## histone H1.1 (XP_020954088.1) in Sus scrofa

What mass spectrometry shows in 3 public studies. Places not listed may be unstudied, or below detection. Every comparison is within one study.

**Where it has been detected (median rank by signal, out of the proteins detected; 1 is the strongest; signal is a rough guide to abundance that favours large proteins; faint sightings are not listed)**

- skeletal muscle (thigh) | #120 of 1700 (1 study)
- skeletal muscle (upper arm) | #130 of 1600 (1 study)
- mandibular alveolar bone | #120 of 400 (1 study)
- biceps femoris muscle | #220 of 910 (1 study)
- triceps brachii muscle | #250 of 950 (1 study)
- maxillary alveolar bone | #190 of 430 (1 study)
- muscle satellite cells | #620 of 2700 (1 study)

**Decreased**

- satellite cells isolated from skeletal muscle of 3-day-old pigs and expanded in culture | differentiated vs proliferating, DMD | 4.4-fold (n=4)